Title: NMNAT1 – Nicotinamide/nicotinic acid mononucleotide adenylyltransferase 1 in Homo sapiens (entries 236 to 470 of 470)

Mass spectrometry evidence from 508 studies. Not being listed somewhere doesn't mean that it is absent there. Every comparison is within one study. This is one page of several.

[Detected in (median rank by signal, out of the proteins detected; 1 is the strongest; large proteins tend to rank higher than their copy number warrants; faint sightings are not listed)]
- KM12L4a cells	no. 3800 of 5600 (1 study)
- organotypic epidermis	no. 4100 of 6700 (1 study)
- HPAC cells	no. 4000 of 6100 (1 study)
- anterior lens capsule	no. 3800 of 5500 (1 study)
- intestinal organoid monolayers (Homo sapiens with microbial community)	no. 4100 of 6300 (1 study)
- embryonic stem cells	no. 4800 of 8900 (3 studies, 4300 to 6200)
- ovarian clear cell carcinoma cells	no. 4000 of 6100 (1 study)
- lung	no. 4800 of 8800 (3 studies, 3400 to 4900)
- 293T cells	no. 4500 of 7600 (1 study)
- A549 cells (Homo sapiens with Influenza A virus)	no. 4400 of 7300 (2 studies, 3600 to 5200)
- MV4-11 cells	no. 4400 of 7400 (3 studies, 3500 to 5100)
- SNU-423 cells	no. 4200 of 6600 (1 study)
- astrocytes (Homo sapiens with Human immunodeficiency virus 1 with Severe acute respiratory syndrome coronavirus 2)	no. 3900 of 5600 (1 study)
- A549 cells	no. 4600 of 8100 (8 studies, middle half 4300 to 5300)
- exocrine pancreas	no. 4300 of 6700 (1 study)
- kidney tubulointerstitium	no. 4300 of 6800 (1 study)
- OV81.2 cells	no. 4400 of 7200 (1 study)
- RS4;11 cells	no. 4000 of 5800 (1 study)
- 293T cells (Homo sapiens with Severe acute respiratory syndrome coronavirus 2)	no. 4500 of 7600 (1 study)
- PL-21 cells	no. 4000 of 5700 (1 study)
- gastric cancer cell lines	no. 4500 of 7500 (1 study)
- Huh7 cells (Homo sapiens with MERS coronavirus)	no. 4300 of 6900 (1 study)
- Calu-3 cells (Homo sapiens with Severe acute respiratory syndrome coronavirus 2)	no. 4600 of 7500 (2 studies, 4400 to 4700)
- iPSC-derived astrocytes (Homo sapiens with JC polyomavirus)	no. 4600 of 7600 (1 study)
- HCT-15 cells	no. 4000 of 5900 (2 studies, 3700 to 4400)
- Jurkat cells	no. 4600 of 7500 (5 studies, 3000 to 5100)
- A431 cells	no. 4700 of 8000 (2 studies, 4400 to 5000)
- mesenchymal stem cells	no. 4200 of 6300 (1 study)
- pancreatic neuroendocrine neoplasm	no. 4400 of 7000 (1 study)
- skin organoid epidermis	no. 4500 of 7100 (1 study)
- BJ-5ta cells	no. 4300 of 6400 (1 study)
- SW620 cells	no. 4600 of 7300 (2 studies, 4300 to 4900)
- OCI-Ly1 cells	no. 4800 of 7900 (1 study)
- OCI-AML3 cells	no. 4200 of 6000 (1 study)
- MDA-MB-468 cells	no. 5000 of 8800 (2 studies, 4400 to 5700)
- GAMG cells	no. 4500 of 7000 (2 studies, 4000 to 5000)
- LNCaP cells	no. 4400 of 6600 (3 studies, 3100 to 4600)
- fibroblasts	no. 4600 of 7300 (3 studies, 3800 to 5100)
- enteroids	no. 4300 of 6300 (1 study)
- MelJuSo cells	no. 4400 of 6700 (1 study)
- 1321N1 cells	no. 5600 of 11000 (1 study)
- fibroblasts (Homo sapiens with Human betaherpesvirus 5)	no. 4500 of 6900 (1 study)
- SK-MEL-2 cells	no. 4400 of 6600 (1 study)
- pericytes (Homo sapiens with Severe acute respiratory syndrome coronavirus 2)	no. 4400 of 6500 (1 study)
- ovarian tumor	no. 4700 of 7300 (3 studies, 3100 to 5400)
- pericytes (Homo sapiens with Human immunodeficiency virus 1 with Severe acute respiratory syndrome coronavirus 2)	no. 4400 of 6500 (1 study)
- iPSC-derived neurons	no. 5000 of 8200 (2 studies, 4700 to 5400)
- D283 Med cells	no. 5400 of 9600 (1 study)
- AsPC-1 cells	no. 4600 of 6700 (1 study)
- foreskin fibroblasts	no. 5300 of 9000 (1 study)
- BT-20 cells	no. 5100 of 8100 (1 study)
- NCI-H660 cells	no. 5500 of 9500 (1 study)
- induced pluripotent stem cells	no. 5200 of 8500 (2 studies, 4400 to 6000)
- HaCaT cells	no. 5300 of 9000 (2 studies, 4900 to 5700)
- head and neck squamous cell carcinoma tumor	no. 5400 of 9200 (1 study)
- HEK293 Flp-In cells	no. 5200 of 8400 (1 study)
- OPM-2 cells	no. 5100 of 8100 (1 study)
- WM239A cells	no. 4800 of 7200 (1 study)
- thoracic aorta	no. 4700 of 6800 (1 study)
- colon goblet cells	no. 4700 of 6800 (1 study)
- Flp-In 293 cells	no. 5000 of 7700 (1 study)
- liver endothelial cells	no. 5300 of 8400 (1 study)
- A2780 cells	no. 5000 of 7300 (1 study)
- T47D cells	no. 4800 of 6900 (1 study)
- colon organoids	no. 5100 of 7500 (1 study)
- cardiac endothelial cells	no. 5400 of 8400 (1 study)
- LP-1 cells	no. 5400 of 8100 (1 study)
- embryoid bodies	no. 5700 of 9000 (1 study)
- blood outgrowth endothelial cells	no. 5500 of 8300 (1 study)
- kidney endothelial cells	no. 5500 of 8500 (1 study)
- lung endothelial cells	no. 5600 of 8500 (1 study)
- SNU-C5 cells	no. 5400 of 8000 (1 study)
- SEM cells	no. 5500 of 8100 (1 study)
- T-REx-293 cells	no. 5800 of 8900 (1 study)
- brain endothelial cells	no. 5700 of 8500 (1 study)
- trophectoderm-like cells	no. 5700 of 8600 (1 study)
- Merkel cell carcinoma xenograft tumor (Homo sapiens with Mus musculus)	no. 6400 of 11000 (1 study)
- SNU-C5 cells (Homo sapiens with Escherichia coli)	no. 5900 of 9100 (1 study)

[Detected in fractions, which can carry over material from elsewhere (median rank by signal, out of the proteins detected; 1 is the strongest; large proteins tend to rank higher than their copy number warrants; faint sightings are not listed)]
- Huh7 cells, polysomes (Homo sapiens with Poliovirus)	no. 240 of 990 (1 study)
- Huh7 cells, polysomes (Homo sapiens with Zika virus)	no. 250 of 960 (1 study)
- Huh7 cells, polysomes (Homo sapiens with Dengue virus)	no. 260 of 880 (1 study)
- Huh7 cells, polysomes	no. 290 of 990 (1 study)
- retinal pigment epithelium, mitochondria-enriched fraction	no. 1100 of 4100 (1 study)
- fibroblasts, nucleus	no. 1900 of 6600 (1 study)

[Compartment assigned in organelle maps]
- nucleus	U2OS cells, NCI-H1568 cells, NCI-H1975 cells, NCI-H2009 cells, NCI-H727 cells, Flp-In 293 cells
- high-density nucleosol, including ribosome	HCC827 cells, MCF7 cells, NCI-H322 cells, U251 cells

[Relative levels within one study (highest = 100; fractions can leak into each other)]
- BT-549 cells 100, HCC1187 cells 95, HCC70 cells 94, SK-BR-3 cells 92, down to LCC2 cells 53
- MDA-MB-157 cells 100, HCC1143 cells 57, MCF7 cells 56, CAL-51 cells 55, down to BT-20 cells 25
- BT-549 cells 100, MDA-MB-231 cells 95, HCC2157 cells 79, HCC1937 cells 74, down to MDA-MB-453 cells 49
- Kupffer cells 100, hepatocytes 68, liver sinusoidal endothelial cells 13, hepatic stellate cells 9
- foreskin fibroblasts 100, embryoid bodies 65, embryonic stem cells 37
- G-361 cells 100, RPMI-7951 cells 96, SH-4 cells 44, A375 cells 40, down to SK-MEL-1 cells 23
- Kasumi-10 cells 100, TMD5 cells 89, MHH-CALL-4 cells 77, ALL-SIL cells 72, down to NALM-6 cells 35
- KYSE-270 cells 100, SU.86.86 cells 94, COR-L24 cells 14, TT cells 2
- HuH-6 cells 100, Huh7 cells 93, HepG2 cells 88, PLC/PRF/5 cells 87, down to PH5CH hepatocytes 40
- LPS141 cells 100, K562 cells 79, MCF7 cells 68, BLM cells 59, down to SK-MEL-147 cells 10
- Huh-6 cells 100, Huh7 cells 93, HepG2 cells 88, PLC/PRF/5 cells 87, down to PH5CH cells 40
- GIN28 cells 100, GIN31 cells 93, GIN8 cells 49, astrocytes 44
- GIN28 cells membranes 100, GIN31 cells membranes 74, GIN8 cells membranes 31, astrocytes membranes 30
- fractions of neural stem cells: nucleus 100, whole 42, cytosol 40
- K562 cells 100, MOLM-16 cells 90, NOMO-1 cells 17

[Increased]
- riboflavin-deficient vs 1 µM riboflavin medium, 96 h [human A375 melanoma cells]: 1.9× (n=5)
- CR-1-31-B (10 nM, 36 h) vs DMSO [human A375 melanoma cells]: 2× (n=4)
- CR-1-31-B (10 nM, 36 h) vs DMSO [BRAF-inhibitor-resistant human A375R melanoma cells selected with PLX4032]: 1.7× (n=4)
- bleomycin (60 ug/mL, 72 h) vs DMSO control [human A549 lung adenocarcinoma cells]: 1.6× (n=5)
- BT-549 triple-negative breast cancer cells vs non-tumorigenic MCF-10A cells [human BT-549 breast cancer cells vs human MCF-10A breast epithelial cells]: 1.9× (n=9)
- tazemetostat vs DMSO, wild-type HIV-1 infection [human CD4+ T cells infected in vitro with wild-type HIV-1]: 1.5× (n=6)
- development group (neonates and infants) vs children and adults [brain microvessels isolated from post-mortem human cortex]: 1.8× (n=10)
- day 25 vs day 0 of differentiation [human cerebral organoids derived from stem cells]: 1.7× (n=4)
- covalent PIN1 inhibitor CL41 vs DMSO [cultured human cells]: 1.4× (n=2)
- rosiglitazone vs solvent control [adipocytes differentiated in culture from stromal vascular fraction cells of human subcutaneous adipose tissue]: 1.9× (n=7)
- embryoid body differentiation vs undifferentiated stem cells [embryoid bodies differentiated from human H9 embryonic stem cells vs human H9 embryonic stem cells]: 1.6× (n=3)
- embryoid body differentiation vs undifferentiated stem cells [embryoid bodies differentiated from human HS980 embryonic stem cells vs human HS980 embryonic stem cells]: 1.7× (n=3)
- TGFB1 (10 ng/mL, 48 h) vs untreated [human HCCLM3 hepatocellular carcinoma cells]: 1.6× (n=3)
- auxin-induced UPF1 depletion (18 h) vs DMSO [human HCT116 cells with auxin-inducible degron-tagged UPF1]: 1.6× (n=5)
- auxin-induced UPF1 depletion (24 h) vs DMSO [human HCT116 cells with auxin-inducible degron-tagged UPF1]: 1.7× (n=4)
- E326K GCase overexpression vs empty vector [human Flp-In T-REx HEK293 cells inducibly expressing V5-FLAG-tagged GCase or empty vector]: 1.3× (n=2)
- COX6B1 knockout vs wild type [human HEK293 cells]: 1.6× (n=3)
- ATP5F1B knockout vs wild type [human HEK293 cells]: 2.1× (n=3)
- hypoxia (1% O2, 1 week) vs normoxia (21% O2) [human HEK293 wild-type cells]: 2.9× (n=3)
- doxycycline-induced SPG7 E409Q vs uninduced (DMSO) [human HEK cells with inducible His-tagged SPG7]: 1.7× (n=5)
- chronic heat stress 39 °C for 1 day vs 37 °C, wild type [human HEK293T cells]: 1.6× (n=3)
- chronic heat stress 39 °C for 1 day vs 37 °C, Hsp90α knockout [human HEK293T cells]: 1.5× (n=3)
- chronic heat stress 39 °C for 4 days vs 37 °C, Hsp90α knockout [human HEK293T cells]: 2× (n=3)
- chronic heat stress 39 °C for 1 day vs 37 °C, Hsp90β knockout [human HEK293T cells]: 1.7× (n=3)
- chronic heat stress 39 °C for 4 days vs 37 °C, Hsp90β knockout [human HEK293T cells]: 2.4× (n=3)
- PNPLA3-I148M vs wild-type PNPLA3 [human Hep3B hepatoma cells with endogenous PNPLA3 (HiBiT-tagged)]: 1.4× (n=8)
- venetoclax-azacitidine resistant subline vs parental [human HL-60 acute myeloid leukemia cells]: 2.2× (n=4)
- poliovirus (3 h) vs mock [polysomes isolated from human Huh7 cells]: 1.7× (n=3)
- poliovirus (4 h) vs mock [polysomes isolated from human Huh7 cells]: 2× (n=3)
- replicative senescent vs proliferative [NP-40-insoluble fraction of human IMR90 lung fibroblasts]: 1.7× (n=4)
- induced hepatocytes vs iPSCs, both control [induced hepatocytes differentiated from human iPSCs in culture vs human induced pluripotent stem cells]: quantified only in iHep control (n=5)
- day 2 vs day 0 of neuronal differentiation [H9 human embryonic stem cells differentiating into induced neurons by NGN2 induction]: 2× (n=2)
- day 4 vs day 0 of neuronal differentiation [H9 human embryonic stem cells differentiating into induced neurons by NGN2 induction]: 3× (n=2)
- day 6 vs day 0 of neuronal differentiation [H9 human embryonic stem cells differentiating into induced neurons by NGN2 induction]: 3.3× (n=2)
- day 8 vs day 0 of neuronal differentiation [H9 human embryonic stem cells differentiating into induced neurons by NGN2 induction]: 3× (n=2); this study has 2 more such comparisons
- day 7 of neuronal induction vs undifferentiated iPSCs [human iPSC-derived cells carrying doxycycline-inducible NGN2, cultured feeder-free]: 3.7× (n=3)
- day 14 of neuronal induction vs undifferentiated iPSCs [human iPSC-derived cells carrying doxycycline-inducible NGN2, cultured feeder-free]: 3.5× (n=3)
- day 60 vs day 5 of maturation, wild type [human iPSC-derived cardiomyocytes]: 3.3× (n=3)
- day 60 vs day 5 of maturation, cTnC D65A mutant [human iPSC-derived cardiomyocytes]: 11× (n=3)
- iPSC-derived endothelial cells (day 21) vs undifferentiated iPSCs [human iPSC-derived endothelial cells vs human induced pluripotent stem cells]: 2.6× (n=3)
- day 17 of differentiation vs day 0 [human induced pluripotent stem cells differentiated into keratinocytes in culture]: 2.9× (n=5)
- day 3 of neuronal differentiation vs undifferentiated iPSCs [human KOLF2.1J iPSCs differentiated into neurons in culture]: 3.1× (n=5)
- day 7 of neuronal differentiation vs undifferentiated iPSCs [human KOLF2.1J iPSCs differentiated into neurons in culture]: 3× (n=5)
- day 10 of neuronal differentiation vs undifferentiated iPSCs [human KOLF2.1J iPSCs differentiated into neurons in culture]: 2.3× (n=5)
- day 14 of neuronal differentiation vs undifferentiated iPSCs [human KOLF2.1J iPSCs differentiated into neurons in culture]: 2.1× (n=5); this study has 2 more such comparisons
- day 4 of differentiation vs day 0 iPSCs [human Ff-I01 iPSCs differentiated into hepatocyte-like cells in 2D culture]: 1.4× (n=2)
- day 7 of differentiation vs day 0 iPSCs [human Ff-I01 iPSCs differentiated into hepatocyte-like cells in 2D culture]: 2.5× (n=3)
- day 9 of differentiation vs day 0 iPSCs [human Ff-I01 iPSCs differentiated into hepatocyte-like cells in 2D culture]: 2.1× (n=3)
- day 11 of differentiation vs day 0 iPSCs [human Ff-I01 iPSCs differentiated into hepatocyte-like cells in 2D culture]: 2.1× (n=3); this study has 3 more such comparisons
- PMA vs untreated, in SNORD127-inactivated cells [human K562 cells with SNORD127 gene inactivated]: 2.6× (n=3)
- PMA vs untreated, in SNORD98-inactivated cells [human K562 cells with SNORD98 gene inactivated]: 1.7× (n=4)
- differentiation day 1 (24 h) vs proliferating myoblasts (day -1) [immortalized human KM155C25 skeletal muscle satellite cells]: 1.4× (n=3)
- A-83-01 vs no inhibitor, both with TGFb [human LX2 hepatic stellate cells]: 2× (n=3)
- long-term estrogen-deprived (LTED) vs parental, both serum-starved and unstimulated [human MCF7 breast cancer cells]: 1.9× (n=3)
- long-term estrogen deprivation vs parental regular medium [human MCF7 breast cancer cells]: 2.1× (n=3)
- palbociclib (7 days) vs DMSO, in serum-containing medium [human MDA-MB-231 breast cancer cells]: 1.5× (n=2)
- palbociclib (7 days) vs DMSO, serum-free medium for the last 24 h [human MDA-MB-231 breast cancer cells]: 1.5× (n=3)
- radioresistant vs parental (radiosensitive) [human MDA-MB-231 triple-negative breast cancer cells]: 1.6× (n=3)
- doxycycline-induced EWSR1-FLI1 knockdown vs untreated [human MHH-ES-1 Ewing sarcoma cells with doxycycline-inducible EWSR1-FLI1 shRNA]: 3× (n=3)
- STAU1 knockdown vs control [human RD embryonal rhabdomyosarcoma cells]: 1.5× (n=3)
- day 3 vs day 0 of neuronal induction, 2D culture [human ReNcell neural stem cells differentiated into neurons]: 1.9× (n=2)
- day 8 vs day 0 of neuronal induction, 2D culture [human ReNcell neural stem cells differentiated into neurons]: 2.1× (n=2)
- day 18 vs day 0 of neuronal induction, 2D culture [human ReNcell neural stem cells differentiated into neurons]: 1.7× (n=2)
- miR-143 mimic vs scrambled control miRNA [primary human retinal endothelial cells]: 2.4× (n=4)
- differentiated vs undifferentiated, wild type [human SH-SY5Y neuroblastoma cells]: 1.8× (n=3)
- doxycycline-induced EWSR1-FLI1 knockdown vs untreated [human SK-ES-1 Ewing sarcoma cells with doxycycline-inducible EWSR1-FLI1 shRNA]: 2× (n=3)
- abrocitinib 4 weeks vs before treatment, lesional skin [skin tape strips from adults with moderate-to-severe atopic dermatitis, abrocitinib arm]: 2× (n=11)
- PMA-differentiated M0 macrophages vs undifferentiated THP-1 monocytes [PMA-differentiated human THP-1 macrophages vs human THP-1 cells]: 2.1× (n=3)
- 2% DMSO vs N2B27 medium without DMSO [human naive pluripotent stem cells differentiated in 2D culture toward trophectoderm]: 2.1×
- DON vs untreated [human U1 promonocytic cells latently infected with HIV-1]: 1.3× (n=3)
- DON plus prostratin vs untreated [human U1 promonocytic cells latently infected with HIV-1]: 1.3× (n=3)
- temozolomide for 6 days vs untreated [human U251 glioblastoma cells under continuous temozolomide treatment]: 2.5× (n=5)
- temozolomide for 10 days vs untreated [human U251 glioblastoma cells under continuous temozolomide treatment]: 1.9× (n=5)
- H2O2 (60 min) vs untreated [chromatin fraction of human U2OS cells]: 1.5× (n=4)
- TBXT-inhibiting DARPin D4 vs control DARPin E3_5, both with non-targeting sgRNA [human UM-Chor1 chordoma cells expressing Cas9]: 1.8× (n=3)

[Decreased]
- 22Rv1 prostate cancer cells vs benign RWPE-1 cells, both in MEM [human 22Rv1 prostate cancer cells vs human RWPE-1 benign prostate epithelial cells]: 1.9× (n=3)
- EBV infection (2 days) vs uninfected [primary B cells isolated from human peripheral blood and cultured]: 1.6× (n=3)
- EBV infection (4 days) vs uninfected [primary B cells isolated from human peripheral blood and cultured]: 2.7× (n=3)
- EBV infection (7 days) vs uninfected [primary B cells isolated from human peripheral blood and cultured]: 2.6× (n=3)
- EBV infection (14 days) vs uninfected [primary B cells isolated from human peripheral blood and cultured]: 2.4× (n=3)
- EBV infection (28 days) vs uninfected [primary B cells isolated from human peripheral blood and cultured]: 2.3× (n=3)
- 3D culture vs 2D culture [human C3A hepatocellular carcinoma cells]: 1.6× (n=3)
- SARS-CoV-2 infection (24 h) vs mock [human Calu-3 cells]: 1.5× (n=3)
- BRG1 knockout after 8 months vs early time point [human HCT116 colorectal cancer cells]: 1.3× (n=2)
- AAV5 triple transfection (72 h) vs mock transfection [human FreeStyle 293-F (HEK293) suspension cells]: 2× (n=3)
- ionizing radiation-induced senescence vs proliferating cells [human hTERT RPE-1 retinal pigment epithelial cells]: 1.5× (n=4)
- iPSC 201B7 vs parental dermal fibroblasts [human induced pluripotent stem cells 201B7 vs human dermal fibroblasts HDF1388 in culture]: 1.9× (n=3)
- imatinib-resistant ImR vs parental K562, both drug-free [human K562 chronic myeloid leukemia cells and their imatinib-resistant derivative ImR]: 1.8× (n=4)
- LNCaP prostate cancer cells vs benign RWPE-1 cells, both in MEM [human LNCaP prostate cancer cells vs human RWPE-1 benign prostate epithelial cells]: 3.3× (n=3)
- compound T (48 h) vs DMSO [human LNCaP cells]: 2.7× (n=3)
- IGF1 supplementation vs none, day 9 of differentiation [primary human myotubes differentiated in culture from skeletal muscle myoblasts in serum-free medium]: 2× (n=4)
- HPV8 E7 expression vs empty vector [human N/TERT keratinocytes grown on fibronectin-coated dishes for 96 h]: quantified only in Empty vector (n=6)
- PC3 prostate cancer cells vs benign RWPE-1 cells, both in MEM [human PC3 prostate cancer cells vs human RWPE-1 benign prostate epithelial cells]: 2.2× (n=3)
- JNJ-64619178 plus indisulam (96 h) vs DMSO [human PSN1 pancreatic cancer cells]: 2.1× (n=8)
- 10 µM TBBPA vs DMSO (8 days) [in vitro differentiated human SGBS adipocytes]: 2× (n=4)
- 10 µM TCBPA vs DMSO (8 days) [in vitro differentiated human SGBS adipocytes]: 1.8× (n=4)
- 500 nM decitabine vs untreated [human SKOV3-IP1 ovarian cancer cells]: quantified only in control (n=3)
- CPSF6 knockdown vs non-silencing control, both at 37 °C [human U-2 OS osteosarcoma cells]: 1.7× (n=4)

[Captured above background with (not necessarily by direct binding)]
- StcE E447D pull-down vs unenriched lysate [StcE E447D mucin pull-downs from human Capan-2 pancreatic cancer cell lysate vs human Capan-2 pancreatic cancer cell lysate]: 12× (n=3)
- 3xFLAG-AMBRA1 pull-down vs 3xFLAG alone, both with pevonedistat [anti-FLAG pull-downs from human CHLA-06 atypical teratoid rhabdoid tumor cells]: 5× (n=5)
- ADAR1 p110 wild-type bait vs GFP control bait, interferon treated [tagged-bait pull-downs from human Flp-In T-REx 293 cells]: quantified only in p110 WT IFN (n=3)
- ADAR1 p150 wild-type bait vs GFP control bait, interferon treated [tagged-bait pull-downs from human Flp-In T-REx 293 cells]: quantified only in p150 WT IFN (n=3)
- BirA-RAD18 vs BirA control, both UV-exposed with biotin [streptavidin pull-downs from human HEK-293 cells expressing AP-ubiquitin and BirA constructs]: 3.4× (n=3)
- 3xFLAG-RRP1B pull-down vs empty FLAG vector, with non-targeting siRNA [anti-FLAG pull-downs from human HEK293T cells]: quantified only in RRP1B siCTRL (n=3)
- Strep-Nsp8 (with Nsp7) pull-down vs mock-transfected control pull-down [Strep pull-downs from human HEK293T cells]: quantified only in Strep-Nsp8 with Nsp7 (n=3)
- MAP4K4-BioID2 (C-terminal fusion) pull-down vs BioID2 alone [streptavidin pull-downs of biotinylated proteins from human HEK-293T cells expressing BioID2]: quantified only in C-term MAP4K4 (n=3)
- BioID2-MAP4K4 (N-terminal fusion) pull-down vs BioID2 alone [streptavidin pull-downs of biotinylated proteins from human HEK-293T cells expressing BioID2]: quantified only in N-term MAP4K4 (n=3)
- K1 anti-dsRNA antibody pull-down vs control, after RNase T1 treatment [anti-dsRNA antibody pull-downs from RNase T1-treated human HEK293T cell lysate]: 18× (n=4)
- GFP-USP7 pull-down vs GFP alone [anti-GFP pull-downs from human K562 cells]: quantified only in GFP-USP7 (n=3)
- StcE E447D pull-down vs unenriched lysate [StcE E447D mucin pull-downs from human K562 leukemia cell lysate vs human K562 leukemia cell lysate]: 9.6× (n=3)
- His6-Max pull-down vs His6-GFP control pull-down [His6-tagged bait pull-downs on m-IMAC columns from human MCF-7 cell lysate]: 3.7× (n=3, technical repeats)
- CHD1 pull-down vs IgG control [anti-CHD1 RIME pull-downs of cross-linked chromatin from human prostate cancer cells vs anti-IgG RIME pull-downs of cross-linked chromatin from human prostate cancer cells]: quantified only in CHD1 IP (n=2)
- ARID1A antibody pull-down vs IgG control [anti-ARID1A co-immunoprecipitations from human UROtsa urothelial cells]: quantified only in ARID1A IP (n=3)

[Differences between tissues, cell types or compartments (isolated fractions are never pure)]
- primary adipocytes vs stromal vascular fraction [Homo sapiens]: 2.9× lower (n=7)
- nucleus vs cytosol, resting cells [Homo sapiens CD4+ T cells]: 5.4× higher (n=3)
- isolated cerebral vessels vs bulk cortical tissue [cortical brain tissue of healthy adult humans]: 4.5× higher (n=4)
- foreskin fibroblasts vs HS980 embryonic stem cells [Homo sapiens]: 2.7× higher (n=3)
- nuclear vs cytoplasmic fraction, mock-infected [Homo sapiens foreskin fibroblasts]: 1.9× higher (n=3)
- nuclear fraction vs cytoplasmic fraction [Homo sapiens HEK293F cells]: 5.8× higher (n=4)
- hepatic stellate cells vs hepatocytes [Homo sapiens]: 4.2× lower (n=3)
- HepG2 cells vs PH5CH hepatocytes [Homo sapiens]: 2.1× higher (n=3)
- HT-29 cells vs iPSCs [Homo sapiens]: 5.5× higher (n=3)
- KURAMOCHI vs OVSAHO cells [Homo sapiens]: 1.8× higher (n=6)
- KURAMOCHI vs NIHOVCAR3 cells [Homo sapiens]: 1.7× higher (n=6)
- KURAMOCHI vs CAOV3 cells [Homo sapiens]: 3.3× higher (n=6)
- liver sinusoidal endothelial cells vs hepatocytes [Homo sapiens]: 4.2× lower (n=3)
- nucleus vs whole cell input [human neural stem cells]: 2.3× higher (n=4)
- nucleus vs cytosol [human neural stem cells]: 2.4× higher (n=4)

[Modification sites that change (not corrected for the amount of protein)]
- S117 phosphorylation (Q9HAN9): hypoxia and glucose deprivation vs normoxia and glucose-replete [human 5637 bladder cancer cells]: 3× lower (n=3)
- S117 phosphorylation (Q9HAN9): calcium ionophore-derived EVs (30 min) vs PBS [human HMEC-1 microvascular endothelial cells]: 2× lower (n=3)
- S117 phosphorylation (Q9HAN9): 2 µM rosiglitazone vs solvent control [differentiated human SGBS adipocytes at day 12]: 6.8× higher (n=4)
- S117 phosphorylation (Q9HAN9): hypoxia and glucose deprivation vs normoxia and glucose-replete [human T24 bladder cancer cells]: 1.8× lower (n=3)
- S117 phosphorylation (Q9HAN9): 10 µM ALGERNON (72 h) vs untreated [human U251 glioblastoma cells]: 2× higher (n=4)
- T119 phosphorylation (Q9HAN9): 2 µM rosiglitazone vs solvent control [differentiated human SGBS adipocytes at day 12]: 5.9× higher (n=4)